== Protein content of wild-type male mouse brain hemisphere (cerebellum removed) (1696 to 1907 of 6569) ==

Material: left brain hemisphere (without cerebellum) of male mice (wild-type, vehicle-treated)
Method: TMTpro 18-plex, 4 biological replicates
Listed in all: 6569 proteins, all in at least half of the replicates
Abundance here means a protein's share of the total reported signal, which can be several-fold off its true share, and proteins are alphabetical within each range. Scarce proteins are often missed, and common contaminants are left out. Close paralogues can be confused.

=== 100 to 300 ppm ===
Abhd12 – Lysophosphatidylserine lipase ABHD12 [Q99LR1]
Abhd6 – Monoacylglycerol lipase ABHD6 [Q8R2Y0]
Acad8 – Isobutyryl-CoA dehydrogenase, mitochondrial [Q9D7B6]
Acadsb – Short/branched chain specific acyl-CoA dehydrogenase, mitochondrial [Q9DBL1]
Acbd3 – Golgi resident protein GCP60 [Q8BMP6]
Acss1 – Acetyl-coenzyme A synthetase 2-like, mitochondrial [Q99NB1]
Adprh – ADP-ribosylhydrolase ARH1 [P54923]
Agap3 – Arf-GAP with GTPase, ANK repeat and PH domain-containing protein 3 [Q8VHH5]
Agfg1 – Arf-GAP domain and FG repeat-containing protein 1 [Q8K2K6]
Ahnak2 – AHNAK nucleoprotein 2 [A0A7N9VR94]
Aifm3 – Apoptosis-inducing factor 3 [Q3TY86]
Akr7a2 – Aflatoxin B1 aldehyde reductase member 2 [Q8CG76]
Aldh18a1 – Delta-1-pyrroline-5-carboxylate synthase [Q9Z110]
Anln – Anillin [Q8K298]
Ap3m2 – AP-3 complex subunit mu-2 [Q8R2R9]
Apeh – Acylamino-acid-releasing enzyme [Q8R146]
Arhgdia – Rho GDP-dissociation inhibitor 1 [Q99PT1]
Arhgef11 – Rho guanine nucleotide exchange factor 11 [Q68FM7]
Asns – Asparagine synthetase [glutamine-hydrolyzing] [Q61024]
Atcay – Caytaxin [Q8BHE3]
Atg3 – Ubiquitin-like-conjugating enzyme ATG3 [Q9CPX6]
Atl3 – Atlastin-3 [Q91YH5]
Bag5 – BAG family molecular chaperone regulator 5 [Q8CI32]
Bcas1 – Breast carcinoma-amplified sequence 1 homolog [Q80YN3]
Bckdha – 2-oxoisovalerate dehydrogenase subunit alpha, mitochondrial [P50136]
Bltp3b – Bridge-like lipid transfer protein family member 3B [A2RSJ4]
Cacna1b – Voltage-dependent N-type calcium channel subunit alpha [A2AIR7]
Calcoco1 – Calcium-binding and coiled-coil domain-containing protein 1 [Q8CGU1]
Capn1 – Calpain-1 catalytic subunit [O35350]
Cbr3 – Carbonyl reductase [NADPH] 3 [Q8K354]
Cbx3 – Chromobox protein homolog 3 [P23198]
Cd47 – Leukocyte surface antigen CD47 [Q61735]
Cd99l2 – CD99 antigen-like protein 2 [Q8BIF0]
Celf4 – CUGBP Elav-like family member 4 [Q7TSY6]
Cfap36 – Cilia- and flagella-associated protein 36 [Q8C6E0]
Ciapin1 – Anamorsin [Q8WTY4]
Clint1 – Clathrin interactor 1 [Q99KN9]
Clmn – Calmin [Q8C5W0]
Clstn1 – Calsyntenin-1 [Q9EPL2]
Cmpk2 – UMP-CMP kinase 2, mitochondrial [Q3U5Q7]
Cops3 – COP9 signalosome complex subunit 3 [O88543]
Coro2a – Coronin-2A [Q8C0P5]
Cpt1a – Carnitine O-palmitoyltransferase 1, liver isoform [P97742]
Cpt2 – Carnitine O-palmitoyltransferase 2, mitochondrial [P52825]
Cyb5b – Cytochrome b5 type B [Q9CQX2]
Cyb5r1 – NADH-cytochrome b5 reductase 1 [Q9DB73]
Dagla – Diacylglycerol lipase-alpha [Q6WQJ1]
Dctn3 – Dynactin subunit 3 [Q9Z0Y1]
Ddx19b – RNA helicase [Q8R3C7]
Decr1 – 2,4-dienoyl-CoA reductase [(3E)-enoyl-CoA-producing], mitochondrial [Q9CQ62]
Dgkg – Diacylglycerol kinase gamma [Q91WG7]
Dgkh – Diacylglycerol kinase eta [D3YXJ0]
Dgkz – Diacylglycerol kinase zeta [Q80UP3]
Dhrs1 – Dehydrogenase/reductase SDR family member 1 [Q99L04]
Dis3l2 – DIS3-like exonuclease 2 [Q8CI75]
Dlgap2 – Disks large-associated protein 2 [Q8BJ42]
Dmd – Dystrophin [P11531]
Dnajb11 – DnaJ homolog subfamily B member 11 [Q99KV1]
Dnajb2 – DnaJ homolog subfamily B member 2 [Q9QYI5]
Dnajb4 – DnaJ homolog subfamily B member 4 [Q9D832]
Dnajc13 – DnaJ heat shock protein family (Hsp40) member C13 [D4AFX7]
Dnajc3 – DnaJ homolog subfamily C member 3 [Q91YW3]
Dnajc8 – DnaJ homolog subfamily C member 8 [Q6NZB0]
Dnpep – Aspartyl aminopeptidase [Q9Z2W0]
Drg2 – Developmentally-regulated GTP-binding protein 2 [Q9QXB9]
Eci2 – Enoyl-CoA delta isomerase 2 [Q9WUR2]
Eif2s3x – Eukaryotic translation initiation factor 2 subunit 3, X-linked [Q9Z0N1]
Eif3g – Eukaryotic translation initiation factor 3 subunit G [Q9Z1D1]
Elmo2 – Engulfment and cell motility protein 2 [Q8BHL5]
Enah – Protein enabled homolog [Q03173]
Erp44 – Endoplasmic reticulum resident protein 44 [Q9D1Q6]
Etf1 – Eukaryotic peptide chain release factor subunit 1 [Q8BWY3]
Faf2 – FAS-associated factor 2 [Q3TDN2]
Farsa – Phenylalanine--tRNA ligase alpha subunit [Q8C0C7]
Fbxo2 – F-box only protein 2 [Q80UW2]
Fmn2 – Formin-2 [Q9JL04]
Fmnl2 – Formin-like protein 2 [A2APV2]
Fmr1 – Fragile X messenger ribonucleoprotein 1 [P35922]
Fn3k – Fructosamine-3-kinase [Q9ER35]
Folh1 – Glutamate carboxypeptidase 2 [O35409]
Ftl1 – Ferritin light chain 1 [P29391]
Gaa – Lysosomal alpha-glucosidase [P70699]
Gclm – Glutamate--cysteine ligase regulatory subunit [O09172]
Gnal – Guanine nucleotide-binding protein G(olf) subunit alpha [Q8CGK7]
Grm2 – Metabotropic glutamate receptor 2 [Q14BI2]
Grm7 – Metabotropic glutamate receptor 7 [Q68ED2]
Gss – Glutathione synthetase [P51855]
Hcn1 – Potassium/sodium hyperpolarization-activated cyclic nucleotide-gated channel 1 [O88704]
Hdgfl2 – Hepatoma-derived growth factor-related protein 2 [Q3UMU9]
Hdhd2 – Haloacid dehalogenase-like hydrolase domain-containing protein 2 [Q3UGR5]
Hectd1 – E3 ubiquitin-protein ligase HECTD1 [Q69ZR2]
Hmgn2 – Non-histone chromosomal protein HMG-17 [P09602]
Inpp5j – Phosphatidylinositol 4,5-bisphosphate 5-phosphatase A [P59644]
Ipo4 – Importin-4 [Q8VI75]
Kbtbd11 – Kelch repeat and BTB domain-containing protein 11 [Q8BNW9]
Kifbp – KIF-binding protein [Q6ZPU9]
Kpna3 – Importin subunit alpha-4 [O35344]
Kyat3 – Kynurenine--oxoglutarate transaminase 3 [Q71RI9]
Lama2 – Laminin subunit alpha-2 [Q60675]
Lman2 – Vesicular integral-membrane protein VIP36 [Q9DBH5]
Lrrc59 – Leucine-rich repeat-containing protein 59 [Q922Q8]
Map2k6 – Dual specificity mitogen-activated protein kinase kinase 6 [P70236]
Metap2 – Methionine aminopeptidase 2 [O08663]
Mpp1 – 55 kDa erythrocyte membrane protein [P70290]
Mpst – 3-mercaptopyruvate sulfurtransferase [Q99J99]
Mtx2 – Metaxin-2 [O88441]
Nadk2 – NAD kinase 2, mitochondrial [Q8C5H8]
Nap1l4 – Nucleosome assembly protein 1-like 4 [Q78ZA7]
Naxd – ATP-dependent (S)-NAD(P)H-hydrate dehydratase [Q9CZ42]
Nck1 – SH2/SH3 adapter protein Nck1 [Q99M51]
Ncoa5 – Nuclear receptor coactivator 5 [Q91W39]
Ndrg3 – Protein NDRG3 [Q9QYF9]
Ndufaf2 – NADH dehydrogenase [ubiquinone] 1 alpha subcomplex assembly factor 2 [Q59J78]
Ndufaf4 – NADH dehydrogenase [ubiquinone] 1 alpha subcomplex assembly factor 4 [Q9D1H6]
Ndufs6 – NADH dehydrogenase [ubiquinone] iron-sulfur protein 6, mitochondrial [P52503]
Ndufs8 – NADH dehydrogenase [ubiquinone] iron-sulfur protein 8, mitochondrial [Q8K3J1]
Necab2 – N-terminal EF-hand calcium-binding protein 2 [Q91ZP9]
Nolc1 – Nucleolar and coiled-body phosphoprotein 1 [E9Q5C9]
Nop58 – Nucleolar protein 58 [Q6DFW4]
Nwd2 – NACHT and WD repeat domain-containing protein 2 [Q6P5U7]
Osbpl6 – Oxysterol-binding protein-related protein 6 [Q8BXR9]
Pcnp – PEST proteolytic signal-containing nuclear protein [Q6P8I4]
Pdap1 – 28 kDa heat- and acid-stable phosphoprotein [Q3UHX2]
Pde1a – Dual specificity calcium/calmodulin-dependent 3',5'-cyclic nucleotide phosphodiesterase 1A [Q61481]
Pfas – Phosphoribosylformylglycinamidine synthase [Q5SUR0]
Pgm3 – Phosphoacetylglucosamine mutase [Q9CYR6]
Pip4k2a – Phosphatidylinositol 5-phosphate 4-kinase type-2 alpha [O70172]
Pitpnb – Phosphatidylinositol transfer protein beta isoform [P53811]
Plch2 – 1-phosphatidylinositol 4,5-bisphosphate phosphodiesterase eta-2 [A2AP18]
Plxnb2 – Plexin-B2 [B2RXS4]
Ppm1g – Protein phosphatase 1G [Q61074]
Ppp6r2 – Serine/threonine-protein phosphatase 6 regulatory subunit 2 [Q8R3Q2]
Prex1 – Phosphatidylinositol 3,4,5-trisphosphate-dependent Rac exchanger 1 protein [Q69ZK0]
Psmb3 – Proteasome subunit beta type-3 [Q9R1P1]
Psmb7 – Proteasome subunit beta type-7 [P70195]
Psmd5 – 26S proteasome non-ATPase regulatory subunit 5 [Q8BJY1]
Psmd7 – 26S proteasome non-ATPase regulatory subunit 7 [P26516]
Puf60 – Poly(U)-binding-splicing factor PUF60 [Q3UEB3]
Pycr2 – Pyrroline-5-carboxylate reductase 2 [Q922Q4]
Rab8a – Ras-related protein Rab-8A [P55258]
Raly – RNA-binding protein Raly [Q64012]
Rap2a – Ras-related protein Rap-2a [Q80ZJ1]
Rbm39 – RNA-binding protein 39 [Q8VH51]
Rbp1 – Retinol-binding protein 1 [Q00915]
Reps1 – RalBP1-associated Eps domain-containing protein 1 [O54916]
Rhob – Rho-related GTP-binding protein RhoB [P62746]
Rogdi – Protein rogdi homolog [Q3TDK6]
Rp2 – Protein XRP2 [Q9EPK2]
Rpl10/Rpl10l – Large ribosomal subunit protein uL16 [Q6ZWV3]
Rpl12 – Large ribosomal subunit protein uL11 [P35979]
Rpl32 – Large ribosomal subunit protein eL32 [P62911]
Rpl35 – Large ribosomal subunit protein uL29 [Q6ZWV7]
Rpl8 – Large ribosomal subunit protein uL2 [P62918]
Rptor – Regulatory-associated protein of mTOR [Q8K4Q0]
RTRAF – RNA transcription, translation and transport factor protein [Q9CQE8]
Ruvbl1 – RuvB-like 1 [P60122]
Scg3 – Secretogranin-3 [P47867]
Sec14l2 – SEC14-like protein 2 [Q99J08]
Sema7a – Semaphorin-7A [Q9QUR8]
Sgta – Small glutamine-rich tetratricopeptide repeat-containing protein alpha [Q8BJU0]
Sh3gl1 – Endophilin-A2 [Q62419]
Sik3 – Serine/threonine-protein kinase SIK3 [Q6P4S6]
Slc25a1 – Tricarboxylate transport protein, mitochondrial [Q8JZU2]
Slc27a4 – Long-chain fatty acid transport protein 4 [Q91VE0]
Sltm – SAFB-like transcription modulator [Q8CH25]
Smap2 – Stromal membrane-associated protein 2 [Q7TN29]
Snrnp70 – U1 small nuclear ribonucleoprotein 70 kDa [Q62376]
Snta1 – Alpha-1-syntrophin [Q61234]
Snx30 – Sorting nexin-30 [Q8CE50]
Snx4 – Sorting nexin-4 [Q91YJ2]
Son – Protein SON [Q9QX47]
Sort1 – Sortilin [Q6PHU5]
Spart – Spartin [Q8R1X6]
Srm – Spermidine synthase [Q64674]
Srsf7 – Serine/arginine-rich splicing factor 7 [Q8BL97]
Strn4 – Striatin-4 [P58404]
Stxbp3 – Syntaxin-binding protein 3 [Q60770]
Stxbp5 – Syntaxin-binding protein 5 [Q8K400]
Sub1 – Activated RNA polymerase II transcriptional coactivator p15 [P11031]
Syt12 – Synaptotagmin-12 [Q920N7]
Tcea1 – Transcription elongation factor A protein 1 [P10711]
Tecr – Very-long-chain enoyl-CoA reductase [Q9CY27]
Tenm4 – Teneurin-4 [Q3UHK6]
Tmed10 – Transmembrane emp24 domain-containing protein 10 [Q9D1D4]
Tmpo – Lamina-associated polypeptide 2, isoforms beta/delta/epsilon/gamma [Q61029]
Tmx4 – Thioredoxin-related transmembrane protein 4 [Q8C0L0]
Tollip – Toll-interacting protein [Q9QZ06]
Tomm34 – Mitochondrial import receptor subunit TOM34 [Q9CYG7]
Tph2 – Tryptophan 5-hydroxylase 2 [Q8CGV2]
Tpm2 – Tropomyosin beta chain [P58774]
Trappc9 – Trafficking protein particle complex subunit 9 [Q3U0M1]
Tsc2 – Tuberin [Q61037]
Tsg101 – Tumor susceptibility gene 101 protein [Q61187]
Tsn – Translin [Q62348]
Txn2 – Thioredoxin, mitochondrial [P97493]
Txnrd2 – Thioredoxin reductase 2, mitochondrial [Q9JLT4]
U2af2 – Splicing factor U2AF 65 kDa subunit [P26369]
Ube2v1 – Ubiquitin-conjugating enzyme E2 variant 1 [Q9CZY3]
Ubqln1 – Ubiquilin-1 [Q8R317]
Ubxn6 – UBX domain-containing protein 6 [Q99PL6]
Ufd1 – Ubiquitin recognition factor in ER-associated degradation protein 1 [P70362]
Uqcrq – Cytochrome b-c1 complex subunit 8 [Q9CQ69]
Usp11 – Ubiquitin carboxyl-terminal hydrolase 11 [Q99K46]
Usp24 – Ubiquitin carboxyl-terminal hydrolase 24 [B1AY13]
Usp4 – Ubiquitin carboxyl-terminal hydrolase 4 [P35123]
Usp8 – Ubiquitin carboxyl-terminal hydrolase 8 [Q80U87]
Vps26a – Vacuolar protein sorting-associated protein 26A [P40336]
Vta1 – Vacuolar protein sorting-associated protein VTA1 homolog [Q9CR26]
Wbp2 – WW domain-binding protein 2 [P97765]
Wnk1 – Serine/threonine-protein kinase WNK1 [P83741]
Ylpm1 – YLP motif-containing protein 1 [Q9R0I7]
Znf512 – Zinc finger protein 512 [Q69Z99]